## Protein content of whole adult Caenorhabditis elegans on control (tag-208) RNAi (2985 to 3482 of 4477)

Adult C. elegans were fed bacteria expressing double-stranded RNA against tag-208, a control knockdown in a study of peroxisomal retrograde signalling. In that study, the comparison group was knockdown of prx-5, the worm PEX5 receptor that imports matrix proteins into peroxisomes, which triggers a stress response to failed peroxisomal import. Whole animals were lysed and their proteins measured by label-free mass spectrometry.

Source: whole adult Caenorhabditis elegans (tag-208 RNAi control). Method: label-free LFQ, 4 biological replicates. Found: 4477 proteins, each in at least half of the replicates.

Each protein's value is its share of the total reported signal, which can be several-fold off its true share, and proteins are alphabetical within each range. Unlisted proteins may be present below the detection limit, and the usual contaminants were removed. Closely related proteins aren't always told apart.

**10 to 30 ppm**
Gene	Protein id	Protein name
aakb-2	Q9NAH7	AMP-Activated Kinase Beta subunit
aakg-2	O02168	AMP-Activated protein Kinase Gamma subunit
abhd-3.2	Q18610	Protein abhd-3.2
acdh-8	Q21243	Acyl CoA DeHydrogenase
acl-14	O01882	ACyLtransferase-like
acl-5	Q1ZXU8	ACyLtransferase-like
acl-6	Q22949	Probable glycerol-3-phosphate acyltransferase, mitochondrial
acl-7	G5EFP8	ACyLtransferase-like
acs-7	Q17577	Acyl-CoA synthetase 7
adbp-1	G5EDW1	Adr-2-binding protein 1
algn-2	Q19265	Asparagine Linked Glycosylation (ALG) homolog, Nematode
alh-5	O44555	Aldehyde dehydrogenase
ant-1.4	G5EFU2	Adenine Nucleotide Translocator
aps-1	O16369	AP complex subunit sigma
argk-1	O45518	ARGinine Kinase
arl-1	Q20758	ADP-ribosylation factor-like protein 1
arrd-14	O17983	ARRestin Domain protein
arx-7	O61861	Actin-related protein 2/3 complex subunit 5
asps-1	Q17425	ASPScr1 (ASPSCR1) homolog
atg-7	G5EBK4	AuTophaGy (Yeast Atg homolog)
B0285.3	P46553	Uncharacterized protein B0285.3
B0416.5	Q11073	Uncharacterized protein B0416.5
B0491.7	Q17514	Diphthine synthase
bas-1	H2KYG4	Biogenic Amine Synthesis related
bcs-1	Q20755	BCS1 (Mitochondrial chaperone) homolog
bet-1	Q95Y80	Bromodomain-containing protein bet-1
bra-2	O01918	BMP Receptor Associated protein family
bud-31	P34313	Protein BUD31 homolog
C01B4.6	G5ECR6	Aldose 1-epimerase
C01G6.3	Q17572	Lipoprotein
C08F8.2	Q17828	ATP-dependent RNA helicase SUV3 homolog, mitochondrial
C09G4.4	G5ED81	C09G4.4 protein
C10C5.3	Q17898	Aminoacylase
C13B4.1	A5Z2V3	DOMON domain-containing protein
C13B7.6	Q95X12	Uncharacterized protein
C14C6.5	A0A0K3AXM4	ShKT domain-containing protein
C17G10.1	Q09973	uS12 prolyl 3-hydroxylase
C18B2.4	Q18075	GRAM domain-containing protein
C18D11.3	Q9XTZ3	Fcf2 domain-containing protein
C24A3.2	H2KYZ3	Neuropeptide-like peptide 36
C25H3.7	Q8MQC1	GST_C_6 domain-containing protein
C33A12.4	Q18358	TFIP11
C34C6.4	Q18429	Glucose-methanol-choline oxidoreductase N-terminal domain-containing protein
C36C5.5	O16405	T20D4.11-like domain-containing protein
C37H5.5	P91136	Nucleolar complex protein 3 homolog
C38H2.2	Q18515	Glycoprotein-N-acetylgalactosamine 3-beta-galactosyltransferase 1
C39H7.1	Q18553	non-specific serine/threonine protein kinase
C39H7.4	Q18550	MARVEL domain-containing protein
C45B2.2	Q95YC7	Neuropeptide-Like Protein
C49A1.10	O45310	MARVEL domain-containing protein
C49A9.9	Q9BKP7	FHA domain-containing protein
C49G7.3	O16226	ShKT domain-containing protein
C53D6.7	Q18813	Galectin
C55A6.12	Q5FC47	THAP4-like heme-binding beta-barrel domain-containing protein
cacn-1	G5EG14	Splicing factor Cactin
ccct-1	Q9U2M8	Coiled-coil and C2 domain-containing protein 1-like
cdc-48.3	Q21222	ATPase family protein 2 homolog
cec-3	P45968	Chromo domain-containing protein cec-3
cec-4	Q19972	Chromo domain-containing protein cec-4
ced-10/rac-2	Q03206	Ras-related protein ced-10
ced-2	Q9NHC3	Cell death abnormality protein 2
cel-1	Q17607	mRNA-capping enzyme
CELE_D1069.3	Q6A586	Hyccin
CELE_D2030.11	Q8MQ89	Centromere/kinetochore protein zw10 homolog
CELE_F02D8.4	G5EC96	Peptidase M14 carboxypeptidase A domain-containing protein
CELE_F09F7.5	Q19275	CRIB domain-containing protein
CELE_F10A3.17	A7LPJ5	DUF38 domain-containing protein
CELE_F10C1.3	Q19288	Variable outer membrane protein
CELE_F13H8.3	Q19431	Inosine/uridine-preferring nucleoside hydrolase domain-containing protein
CELE_F20D6.11	Q19655	Rieske domain-containing protein
CELE_F20G2.3	Q93546	CRAL-TRIO domain-containing protein
CELE_F21C10.7	Q19663	Ig-like domain-containing protein
CELE_F22B8.7	O45394	MOSC domain-containing protein
CELE_F22D6.2	Q19723	AN1-type domain-containing protein
CELE_F25B4.5	Q22961	Pre-mRNA-processing factor 39
CELE_F25B4.8	Q8MNR9	CENP-V/GFA domain-containing protein
CELE_F25H9.7	P91989	Succinate dehydrogenase assembly factor 3
CELE_F26E4.4	P90847	DNA-directed RNA polymerase III subunit RPC4
CELE_F30F8.9	Q95QI1	Letm1 RBD domain-containing protein
CELE_F32B6.3	O45431	Pre-mRNA-splicing factor 18
CELE_F32D8.4	Q19965	PIH1 N-terminal domain-containing protein
CELE_F32H2.7	O17859	Coiled-coil domain-containing protein
CELE_F33D4.6	O44189	AECM cysteine-cradle domain-containing protein
CELE_F41E6.12	O16465	DUF19 domain-containing protein
CELE_F41G3.6	Q20287	DUF2013 domain-containing protein
CELE_F42H11.1	G5EBJ0	Collagen triple helix repeat protein
CELE_F45F2.10	Q22974	ANK_REP_REGION domain-containing protein
CELE_F47B7.2	Q20514	Sulfhydryl oxidase
CELE_F52B5.3	Q20644	Probable ATP-dependent RNA helicase spindle-E
CELE_F52C12.2	Q95X18	Probable ribosome biogenesis protein CELE_F52C12.2
CELE_F53B3.6	Q20711	RNA-binding protein 6
CELE_F53F4.14	G5EC45	Replication stress response regulator SDE2
CELE_F54E12.2	G5EEW5	Transcription termination factor 2
CELE_F55A12.5	O01756	Telomere_reg-2 domain-containing protein
CELE_F56A8.9	C0P287	CAB39 protein
CELE_F59B1.8	O61882	CHK kinase-like domain-containing protein
CELE_H11E01.3	O61802	Uncharacterized protein
CELE_K01C8.1	Q21080	L-serine deaminase
CELE_K02B7.3	A5Z2W7	Phage protein
CELE_K06A9.1	H2KZP5	VWFA domain-containing protein
CELE_K07A12.4	Q564V6	Tr-type G domain-containing protein
CELE_K07C5.3	Q21275	PARP-type domain-containing protein
CELE_K08C9.2	Q9XUT6	DUF1176 domain-containing protein
CELE_K09E4.3	Q9NAP7	Arginine-hydroxylase NDUFAF5, mitochondrial
CELE_M01B12.4	O61862	Ensconsin
CELE_M01E11.2	P91401	Beta-catenin-like protein 1 N-terminal domain-containing protein
CELE_M04B2.4	Q21504	FAD-dependent oxidoreductase domain-containing protein 1
CELE_M05D6.2	G5ECL1	T-complex protein 11-like protein 1
CELE_R02D3.3	O44499	BSD domain-containing protein
CELE_R04F11.5	Q8WQD7	Mitochondrial import inner membrane translocase subunit Tim29
CELE_R07E5.7	Q21821	Uncharacterized protein
CELE_R09F10.1	Q23030	Papain family cysteine protease
CELE_R11H6.4	O18002	Shugoshin_C domain-containing protein
CELE_T01C8.2	Q22065	PHB domain-containing protein
CELE_T01E8.8	Q7YWV0	BPTI/Kunitz inhibitor domain-containing protein
CELE_T04A8.8	Q22144	Rad60/SUMO-like domain-containing protein
CELE_T04B8.5	Q6A583	Solute carrier family 12 member 9
CELE_T04G9.4	Q22171	L-aminoadipate-semialdehyde dehydrogenase-phosphopantetheinyl transferase
CELE_T12A2.1	Q22419	Uncharacterized protein
CELE_T12G3.4	Q22437	Strictosidine synthase conserved region domain-containing protein
CELE_T14B4.1	Q22484	tRNA/rRNA methyltransferase SpoU type domain-containing protein
CELE_T14B4.3	Q22482	VWFA domain-containing protein
CELE_T21C9.6	Q22649	Phosphoenolpyruvate synthase
CELE_T23B5.4	Q7YWT5	Prokaryotic-type class I peptide chain release factors domain-containing protein
CELE_T23G11.1	Q9XVI1	Transmembrane protein
CELE_T24A6.20	Q965J1	YitH/HolE acetyltransferase (GNAT) domain-containing protein
CELE_T24B8.4	Q22715	WH2 domain-containing protein
CELE_T24B8.7	N1NVC2	Ubiquitin carboxyl-terminal hydrolase
CELE_T26A5.8	Q22798	DNA polymerase epsilon subunit 3
CELE_T26A8.4	Q22805	C3H1-type domain-containing protein
CELE_T28H11.7	Q23061	BAR domain-containing protein
CELE_W01F3.2	O62390	Uncharacterized protein
CELE_W04B5.3	H2KZL1	Galectin
CELE_W06E11.1	Q23206	RNB domain-containing protein
CELE_W07E6.2	Q9TYV3	NLE domain-containing protein
CELE_W09C3.7	P91532	Secreted protein
CELE_W10D9.6	C0Z1Y2	Mediator of RNA polymerase II transcription subunit 21
CELE_Y105E8A.14	Q8WQB0	E3 ubiquitin-protein ligase
CELE_Y105E8A.2	Q9NF22	Endoplasmic reticulum lectin 1
CELE_Y105E8A.25	A0A0K3AWN6	DH domain-containing protein
CELE_Y106G6A.4	G5EF57	BAR domain-containing protein
CELE_Y106G6D.8	Q7K7C1	Activin_recp domain-containing protein
CELE_Y119D3B.12	H2L0S8	LUC7 related splicing factor homolog
CELE_Y12A6A.1	Q9XXJ4	TPM domain-containing protein
CELE_Y23H5B.5	Q9N477	U3 small nucleolar RNA-associated protein 15 homolog
CELE_Y23H5B.6	Q9N478	RNA helicase
CELE_Y26E6A.3	Q7YWR7	Methyltransferase-like 26
CELE_Y38A10A.7	Q95X11	N-alpha-acetyltransferase 40
CELE_Y41C4A.32	A0A1D3PDA8	Beta'-coat protein
CELE_Y41D4A.4	Q95Y24	Transmembrane 9 superfamily member
CELE_Y43B11AR.1	Q9N3X4	MS Related Protein
CELE_Y43F8A.2	Q9U2G6	Lipoprotein
CELE_Y47A7.2	Q9BKR3	Venom polypeptide
CELE_Y48A5A.3	G4SP89	Ubiquinol-cytochrome-c reductase complex assembly factor 2
CELE_Y48C3A.14	H1UBJ9	DNA topoisomerase
CELE_Y48C3A.3	Q9NAG5	Failed axon connections homolog
CELE_Y48G8AL.13	Q9BL09	TLC domain-containing protein
CELE_Y49E10.18	Q9XTU3	Fungal lipase-type domain-containing protein
CELE_Y51H4A.15	Q2HQJ8	Pre-rRNA-processing protein TSR2 homolog
CELE_Y53F4B.3	Q9NAC5	Transcription factor CBF/NF-Y/archaeal histone domain-containing protein
CELE_Y54G11A.1	Q9XVZ7	PKD_channel domain-containing protein
CELE_Y54G11A.17	C0Z3L6	L51_S25_CI-B8 domain-containing protein
CELE_Y54G2A.41	Q4R169	BMERB domain-containing protein
CELE_Y57G7A.6	O76623	Domain of unknown function WSN domain-containing protein
CELE_Y59A8B.8	Q9NEQ8	Gamma-soluble NSF attachment protein
CELE_Y62E10A.13	A0A061ACH4	Phosphoserine phosphatase
CELE_Y62E10A.6	Q9U1X0	NADPH:adrenodoxin oxidoreductase, mitochondrial
CELE_Y71H2B.5	Q9N4F1	Aminotran_5 domain-containing protein
CELE_Y75B8A.14	Q9XW68	GPN-loop GTPase 3
CELE_Y92H12A.4	W6RQY9	SOSS complex subunit A homolog
CELE_ZC434.9	Q7JLE3	ShKT domain-containing protein
CELE_ZK1010.2	G5EEZ0	DUF155 domain-containing protein
CELE_ZK1127.6	Q23398	Uncharacterized protein
CELE_ZK1193.2	A0A1X7RBP4	VWFA domain-containing protein
CELE_ZK185.3	O44195	Glycine N-acyltransferase-like protein
CELE_ZK265.3	Q94401	Nematode Specific Peptide family
CELE_ZK742.3	Q23090	NADH:flavin oxidoreductase/NADH oxidase N-terminal domain-containing protein
CELE_ZK858.6	Q7YTF9	Transmembrane 9 superfamily member
CELE_ZK899.2	Q23660	Acyltransferase 3 domain-containing protein
cerk-1	Q9TZI1	Ceramide kinase 1
cgp-1	Q18905	GTP-binding protein cgp-1
chk-1	Q9N3Z3	Serine/threonine-protein kinase chk-1
chn-1	G5ECY6	C-term of Hsp70-iNteracting protein (CHIP family)
chpf-1	Q23643	Calcineurin-like EF-Hand Protein Family member
cids-1	P34281	CID domain-containing protein 1
ckb-2	P46559	Choline kinase B2
cks-1	Q17868	Cyclin-dependent kinases regulatory subunit
cku-70	Q9U2D2	Caenorhabditis KU
clec-88	Q86NG3	C-type lectin domain-containing protein 88
clp-4	Q8IAA9	Calpain clp-4
coa-5	Q9XW18	Cytochrome Oxidase Assembly subunits
col-139	Q20282	COLlagen
col-14	P18834	Cuticle collagen 14
col-143	O17038	COLlagen
col-63	Q94399	COLlagen
col-90	P34340	Putative cuticle collagen 90
col-95	Q86MP1	COLlagen
cox-19	Q95ZT5	Cytochrome OXidase assembly protein
cpb-3	O01835	Cytoplasmic polyadenylation element-binding protein 3
cpg-4	O16883	Chondroitin proteoglycan 4
crn-1	Q9N3T2	Flap endonuclease 1
ctf-4	Q19520	Chromosome Transmission Fidelity factor homolog
ctr-9	Q03560	RNA polymerase-associated protein CTR9
ctsa-2	O76725	Carboxypeptidase
cua-1	G5EE14	CU (Copper) ATPase
cus-2	Q9BL57	17S U2 SnRNP complex component HTATSF1
cyk-3	Q8WT44	Ubiquitin carboxyl-terminal hydrolase cyk-3
cyn-10	P52017	Peptidyl-prolyl cis-trans isomerase 10
cyn-11	P52018	Peptidyl-prolyl cis-trans isomerase 11
cyn-4	P52012	Peptidyl-prolyl cis-trans isomerase 4
cyp-31a3	Q9N574	CYtochrome P450 family
D2023.4	O17731	Thialysine N-epsilon-acetyltransferase
daf-16	O16850	Forkhead box protein O
daz-1	Q20870	DAZ protein 1
ddx-52	Q21736	DEAD boX helicase homolog
dhcr-24	O17397	Delta(24)-sterol reductase homolog dhcr-24
dhfr-1	Q93341	Putative dihydrofolate reductase
dhs-19	Q22392	DeHydrogenases, Short chain
dnc-4	Q18194	DyNactin Complex component
dnj-14	Q21162	DNaJ domain (Prokaryotic heat shock protein)
dnj-15	Q21324	DNaJ domain (Prokaryotic heat shock protein)
dnj-2	Q17433	DnaJ homolog dnj-2
dph-1	P49958	2-(3-amino-3-carboxypropyl)histidine synthase subunit 1
dph-2	Q09454	2-(3-amino-3-carboxypropyl)histidine synthase subunit 2
dpm-1	Q9TYJ7	Dolichol Phosphate Mannosyltransferase
dpy-23	P35603	AP-2 complex subunit mu
dpy-26	G5EGE9	Condensin complex subunit dpy-26
dsbn-1	Q9XWQ1	Dysbindin protein homolog
dys-1	Q9TW65	Dystrophin-1
eak-7	Q21342	Enhancer of AKt-1 null
egal-1	Q17902	Egalitarian protein homolog
egg-2	Q21629	LDL receptor repeat-containing protein egg-2
egl-3	G5ECN9	Neuroendocrine convertase 2
ego-1	G5EBQ3	Enhancer of Glp-One (Glp-1)
eif-2bbeta	Q9XWD5	Eukaryotic Initiation Factor
eif-2Bgamma	P80361	Translation initiation factor eIF2B subunit gamma
ekl-1	Q19731	Tudor domain-containing protein
emb-27	G5EG38	Cell division cycle protein 16 homolog
emc-3	Q9U1X6	ER membrane protein complex subunit 3
ent-1	G5EDJ3	Equilibrative Nucleoside Transporter
erv-46	Q93878	Yeast ERV (ER to Golgi transport Vesicle protein) homolog
exos-3	Q93830	EXOSome (Multiexonuclease complex) component
exos-4.2	Q9N4P9	EXOSome (Multiexonuclease complex) component
F21D5.5	Q19683	Uncharacterized protein F21D5.5
F29A7.6	O16207	Protein F29A7.6
F35C8.5	Q20027	Cholesterol 25-hydroxylase-like protein
F42H10.6	P34419	Putative esterase F42H10.6
F44B9.2	P34423	Uncharacterized protein F44B9.2
F45G2.10	O62252	MIP18 family protein F45G2.10
F46F11.1	P91309	Inositol hexakisphosphate and diphosphoinositol-pentakisphosphate kinase
F53E10.6	P91318	RRP15-like protein
F54F2.7	P34452	Uncharacterized protein F54F2.7
F57B9.1	Q20939	Putative pyridoxamine 5'-phosphate oxidase
faah-1	Q17449	Fatty acid amide hydrolase 1
far-7	Q9TZ51	Fatty Acid/Retinol binding protein
fath-1	Q9XVS0	Fatty acid 2-hydroxylase
fbxl-3	Q09299	Putative RNA-binding protein EEED8.10
flp-11	Q21156	FMRFamide-like neuropeptides 11
fmo-1	G5EDP6	Flavin-containing monooxygenase
fmo-5	G5ED43	Flavin-containing monooxygenase
frg-1	O18282	Protein FRG1 homolog
frl-1	Q9BL72	FRL (Formin Related gene in Leukocytes) homolog
frm-4	H2KYZ6	FERM domain (Protein4.1-ezrin-radixin-moesin) family
fut-3	G5EFP5	Alpha-(1,3)-fucosyltransferase fut-3
fzy-1	Q09373	WD repeat-containing protein fzy-1
gad-1	O16519	Gastrulation defective protein 1
gakh-1	Q20483	GAK Homolog
gba-4	Q9UB00	Putative glucosylceramidase 4
gck-3	G5EEN4	Germinal center kinase 3
gex-2	O44518	Cytoplasmic FMR1-interacting protein homolog
ggtb-1	P41992	Probable geranylgeranyl transferase type-2 subunit beta
gip-2	G5EF84	Gamma-tubulin interacting protein 2
gln-2	P34497	Probable glutamine synthetase
glo-2	O01822	Biogenesis of lysosome-related organelles complex 1 subunit 6
gly-3	P34678	Polypeptide N-acetylgalactosaminyltransferase 3
gly-4	Q8I136	Polypeptide N-acetylgalactosaminyltransferase 4
gmn-1	G5EEM1	Geminin homolog
gob-1	Q9XTQ5	Trehalose-phosphatase
golg-5	P90970	Golgin-84
gpx-7	A8WFK6	Glutathione peroxidase
gsa-1	Q7KPV0	G protein, Subunit Alpha
gstk-1	Q09652	Glutathione S-transferase kappa 1
gut-2	P92022	U6 snRNA-associated Sm-like protein LSm2
hcp-4	G5EDA3	CENP-C-like protein HCP-4
hda-10	Q9U266	Histone deacetylase
hda-5	Q8I4I9	Histone deacetylase
hsp-12.1	O01263	Heat Shock Protein
htp-3	O01820	Him-Three Paralog
ifd-1	Q86DC6	Intermediate filament protein ifd-1
inx-12	O01634	Innexin-12
inx-16	O61787	Innexin-16
inx-5	Q23027	Innexin-5
ipla-3	G5EC56	Intracelllar PhosphoLipase A family
jmjc-1	O01658	Bifunctional lysine-specific demethylase and histidyl-hydroxylase NO66
jmjd-5	A0A2I2LDX7	JuMonJi (Transcription factor) Domain protein
kcmf-1	P34664	E3 ubiquitin-protein ligase kcmf-1
kin-1	P21137	cAMP-dependent protein kinase catalytic subunit
klp-19	O45935	Kinesin-like protein klp-19
lact-4	Q21523	Beta-LACTamase domain containing
lars-2	Q23511	Leucyl Amino-acyl tRNA Synthetase
lec-12	Q5ZR27	Galectin
let-363	Q95Q95	Target of rapamycin homolog
let-611	Q8IG67	DNA-directed RNA polymerase III subunit RPC3
let-858	Q17336	Pre-mRNA-splicing factor CWC22 homolog
lex-1	P54816	Tat-binding homolog 7
lgc-34	O17274	Ligand-Gated ion Channel
lias-1	Q21452	Lipoyl synthase, mitochondrial
lim-9	G5EF39	LIM domain family
lin-52	Q10120	Protein lin-52
lin-61	B2D6M2	Protein lin-61
lmtr-2	Q9N2U6	Ragulator complex protein LAMTOR2 homolog
lron-8	Q9N5D7	ELRR (Extracellular Leucine-Rich Repeat) ONly
lsm-5	O18694	LSM Sm-like protein
lst-4	Q8I4E2	Sorting nexin lst-4
mat-3	Q19294	Cell division cycle protein 23 homolog
mdt-28	H9G301	Coiled-coil domain-containing protein mdt-28
mdt-29	Q9XUS2	Mediator of RNA polymerase II transcription subunit 29
mei-1	P34808	Meiotic spindle formation protein mei-1
mel-46	G5ED26	ATP-dependent RNA helicase
mex-3	Q95R07	Muscle EXcess
mfap-1	Q93712	Microfibrillar-associated protein 1
mmab-1	Q18218	MethylMalonic Aciduria type B homolog
mms-19	O76384	Yeast MMS related
moc-1	G5EGH2	MOlybdenum Cofactor biosynthesis
mop-25.1	Q7Z2A5	MO25 (MOuse embryo scaffolding Protein) homolog
mrp-1	Q95QE2	ABC-type glutathione-S-conjugate transporter
mrp-4	G5EFP3	Multidrug resistance-associated protein 1
mrpl-2	O45110	Mitochondrial Ribosomal Protein, Large
mrpl-30	Q9UA63	Mitochondrial Ribosomal Protein, Large
mrpl-45	Q95Y71	Large ribosomal subunit protein mL45
mrpl-55	Q9TYJ8	Mitochondrial Ribosomal Protein, Large
mrps-11	Q23155	Mitochondrial Ribosomal Protein, Small
mrps-14	P49391	Small ribosomal subunit protein uS14m
mrps-21	Q9GYI2	Mitochondrial Ribosomal Protein, Small
mrps-33	Q19685	Mitochondrial Ribosomal Protein, Small
msh-2	Q9TXR4	MSH (MutS Homolog) family
mspn-1	P54815	Mitochondrial sorting homolog
mtx-2	P34599	Metaxin-2 homolog
mvb-12	Q17687	MVB (Yeast MultiVesicular Body sorting factor) related
mxl-1	G5EEH5	Max-like protein 1
myo-6	O62244	MYOsin heavy chain structural genes
nas-37	Q93243	Zinc metalloproteinase nas-37
ncl-1	P34611	B-box type zinc finger protein ncl-1
ndg-4	Q86MD1	Nose resistant-to-fluoxetine protein N-terminal domain-containing protein
nduf-2.2	Q22800	NADH Ubiquinone oxidoreductase Fe-S protein
nex-2	Q27512	Annexin
nkcc-1	H8ESD4	Na-K-Cl Cotransporter homolog
npp-23	Q17872	Nuclear Pore complex Protein
npp-25	Q9XWV0	Transmembrane protein 33 homolog
npp-5	Q19131	Nuclear pore complex protein 5
nrd-1	O01864	NRD (Yeast Nuclear pre-mRNA Down-regulation) homolog
nrf-6	Q09225	Nose resistant to fluoxetine protein 6
nstp-5	O02345	Nucleotide Sugar TransPorter family
nud-2	O45717	Protein nud-2
orc-3	Q95Y69	ORC (Origin Recognition Complex) subunit
orc-4	Q9XX16	ORC (Origin Recognition Complex) subunit
pafo-1	P90783	RNA polymerase II-associated factor 1 homolog
parp-1	Q9N4H4	Poly [ADP-ribose] polymerase 1
pars-2	O45869	Prolyl Amino-acyl tRNA Synthetase
patr-1	Q20374	Protein PAT1 homolog 1
pbrm-1	G5EEY5	PolyBRoMo domain containing
pdhk-2	Q02332	Probable [pyruvate dehydrogenase (acetyl-transferring)] kinase, mitochondrial
perm-3	Q9N4N3	ER membrane protein complex subunit 4
pes-7	O17772	Patterned Expression Site
pgp-3	P34713	Multidrug resistance protein pgp-3
pid-1	Q19541	Protein pid-1
pkc-1	P34885	Protein kinase C-like 1B
plc-4	Q21754	Phosphoinositide phospholipase C
pld-1	G5EDU3	Phospholipase
plk-2	Q9N2L7	Serine/threonine-protein kinase plk-2
pno-1	O18216	RNA-binding protein pno-1
poml-3	B1V898	PON (Paraoxonase) and MEC-6 Like
ppat-1	Q22134	Amidophosphoribosyltransferase
ppfr-4	Q9N4E9	Serine/threonine-protein phosphatase 4 regulatory subunit ppfr-4
ppgn-1	G5EDB6	ParaPleGiN AAA protease family
pph-6	Q09496	Serine/threonine-protein phosphatase 6 catalytic subunit
ppk-1	O01759	PIP Kinase
pqbp-1.1	O16786	PQBP1 (Polyglutamine tract-binding neurodegeneration protein) homolog
pqn-41	C7IVR4	Polyglutamine-repeat protein pqn-41
pqn-80	C7IVS5	Prion-like-(Q/N-rich)-domain-bearing protein
pri-1	P34471	DNA primase small subunit
prx-5	Q18426	PeRoXisome assembly factor
ptr-24	B6VQ55	PaTched Related family
pud-3	G5EEV5	5C820
puf-11	Q8IU00	PUF (Pumilio/FBF) domain-containing
qns-1	Q9XXK6	Glutamine-dependent NAD(+) synthetase
R05D3.6	P34539	Putative ATP synthase subunit epsilon, mitochondrial
R107.2	P32740	ATP-dependent (S)-NAD(P)H-hydrate dehydratase
rab-14	Q93874	RAB family
rab-18	Q8MXS1	Ras-related protein Rab-18
rab-33	Q20365	Ras-related protein Rab-33
rad-8	Q4W4Z2	Reticulon-4-interacting protein 1, mitochondrial
rbmx-2	Q18318	RBMX2 ortholog
repo-1	Q19335	REversed POlarity in early embryos
rfip-1	Q95ZS6	Rab-11 Family Interacting-Protein
rfl-1	Q19360	NEDD8-activating enzyme E1 catalytic subunit
rga-4	Q965S4	Rho GTPase Activating protein
riok-1	O44959	Serine/threonine-protein kinase RIO1
rle-1	O45962	Regulation of longevity by E3 ubiquitin-protein ligase
rnp-1	Q10667	RNA-binding protein rnp-1
rnp-2	Q21322	RNP (RRM RNA binding domain) containing
romo-1	Q93511	(Reactive Oxygen species MOdulator) homolog
rpb-10	Q9GR61	DNA-directed RNA polymerases I, II, and III subunit RPABC5
rpb-12	Q9U3I0	RNA Polymerase II (B) subunit
rpb-7	Q9N3C9	RNA Polymerase II (B) subunit
rpoa-12	O17587	DNA-directed RNA polymerase subunit
rpom-1	Q8WQA3	DNA-directed RNA polymerase
rsr-2	Q9U213	SRRM2 protein homolog rsr-2
rsu-1	Q09497	Ras SUppressor homolog
rtcb-1	P90838	RNA-splicing ligase RtcB homolog
sac-1	Q93641	SAC1 PIP phosphatase (Yeast Suppressor of ACtin) homolog
sago-1	A0A0T7CIX3	Piwi-like protein
sam-4	A0A0K3AR23	Anaphase-promoting complex subunit 13
sas-5	Q20010	Spindle assembly abnormal protein 5
scav-3	Q9XTT3	SCAVenger receptor (CD36 family) related
scc-2	Q95XZ5	Nipped-B-like protein scc-2
scpl-1	Q8T3G2	CTD small phosphatase-like protein 1
sdz-27	Q93932	SKN-1 Dependent Zygotic transcript
sec-5	Q22706	Exocyst complex component 2
sec-6	Q19262	Exocyst complex component 3
sem-5	P29355	Sex muscle abnormal protein 5
set-29	Q9BPP1	SET (Trithorax/polycomb) domain containing
simr-1	O01477	Protein simr-1
sin-3	A5JYW9	Paired amphipathic helix protein sin-3
smgl-1	P90841	Neuroblastoma-amplified sequence
snet-1	Q11099	Protein snet-1
snf-3	G5EBN9	Sodium- and chloride-dependent betaine transporter
spot-1	Q10950	Putative methyltransferase spot-1
spp-18	A0A061AKY5	SaPosin-like Protein family
srp-1	G5EE40	Serine or cysteine protease inhibitor
srp-6	G5EFH4	Serine or cysteine protease inhibitor
stdh-1	Q17703	Putative steroid dehydrogenase 1
sth-1	G5ECQ4	Novel protein
suf-1	Q19866	SUppressor-of-Forked (Drosophila) homolog
sup-35	Q9XWK6	SUPpressor
swan-1	Q93758	Seven WD repeats, AN11 family
symk-1	O16929	SYMpleKin cleavage and polyadenylation factor
syx-18	O76413	t-SNARE coiled-coil homology domain-containing protein
syx-4	P91409	Putative syntaxin-4
T09A5.5	P45965	Uncharacterized protein T09A5.5
T26G10.1	P34580	Putative ATP-dependent RNA helicase T26G10.1
taf-10	Q95ZS0	Transcription initiation factor TFIID subunit 10
taf-12	Q9U226	Transcription initiation factor TFIID subunit 12
tag-123	O17388	Transmembrane 9 superfamily member
tag-196	O16454	Cathepsin F
tag-322	Q18407	Uncharacterized protein
tag-96	O01969	Galactokinase
tank-1	Q9TXQ1	Poly [ADP-ribose] polymerase tankyrase
tap-1	G5EEM6	TGF-beta-activated kinase 1 and MAP3K7-binding protein 1
tatn-1	Q93703	Tyrosine aminotransferase
tdp-1	D0VWM8	Tar DNA-binding protein homolog 1
tep-1	O46015	TEP (ThiolEster containing Protein)
tgt-1	Q23623	Queuine tRNA-ribosyltransferase catalytic subunit
tiar-2	Q9U2F5	TIA-1/TIAL RNA binding protein homolog
timm-17B.1	O44477	Probable mitochondrial import inner membrane translocase subunit tim-17B.1
tin-9.2	Q9Y0V2	Mitochondrial import inner membrane translocase subunit Tim10B
tlk-1	P34314	Serine/threonine-protein kinase tousled-like 1
toca-1	Q19253	Transducer of Cdc42-dependent actin assembly protein 1 homolog
tofu-5	Q23096	Twenty One u-rna (21U-RNA) biogenesis Fouled Up
trap-2	Q22169	Translocon-associated protein subunit beta
tre-3	F5GUD3	Trehalase
trip-4	G5EDK1	ASC-1
trpp-11	A0A131MD37	TRansport Protein Particle
trpp-3	P34605	Trafficking protein particle complex subunit 3 homolog
trpp-8	Q9BI63	Trafficking protein particle complex subunit 8
trxr-1	Q17745	Thioredoxin reductase 1
ttr-30	Q22341	TransThyretin-Related family domain
ttr-33	Q8I7H9	Transthyretin-like protein 33
ttr-37	O16586	TransThyretin-Related family domain
ttr-7	Q7YZH4	TransThyretin-Related family domain
ubc-1	P52478	Ubiquitin-conjugating enzyme E2 1
ugt-16	G5EGK7	UDP-glucuronosyltransferase
unc-37	O02482	Transcription factor unc-37
unc-59	Q9U334	Septin
unc-68	A0A2C9C325	Ryanodine receptor
unc-97	P50464	LIM domain-containing protein unc-97
usip-1	Q23652	U6 snRNA-specific terminal uridylyltransferase
usp-39	O44787	Ubiquitin Specific Protease
ver-3	Q21038	Tyrosine-protein kinase receptor ver-3
vha-4	G5EDB8	V-type proton ATPase 21 kDa proteolipid subunit c''
vms-1	P34511	tRNA endonuclease vms-1
vps-26	O01258	Vacuolar protein sorting-associated protein 26
vps-36	Q19519	Related to yeast Vacuolar Protein Sorting factor
vps-37	O44158	Related to yeast Vacuolar Protein Sorting factor
vps-45	H2KYN0	Related to yeast Vacuolar Protein Sorting factor
vti-1	O18230	VTI (Vesicle Transport through t-SNARE Interaction) homolog
wapl-1	H2L0H5	Wings apart-like protein homolog 1
wdr-5.1	Q17963	WD repeat-containing protein wdr-5.1
wwp-1	Q9N2Z7	E3 ubiquitin-protein ligase wwp-1
zig-1	G5EGI7	Zwei Ig domain protein zig-1
zig-7	O44730	Zwei Ig domain protein zig-7
ZK1098.4	P34604	Translation initiation factor eIF2B subunit alpha
ZK1128.1	Q09644	Protein arginine methyltransferase NDUFAF7 homolog, mitochondrial
ZK1236.5	P34621	Uncharacterized protein ZK1236.5
ZK370.4	Q02331	Patatin-like phospholipase domain-containing protein ZK370.4
znf-207	Q9U3S8	ZiNc Finger protein homolog
znfx-1	E9P860	NFX1-type zinc finger-containing protein 1 homolog
ztf-4	Q9TZI2	Zinc finger putative Transcription Factor family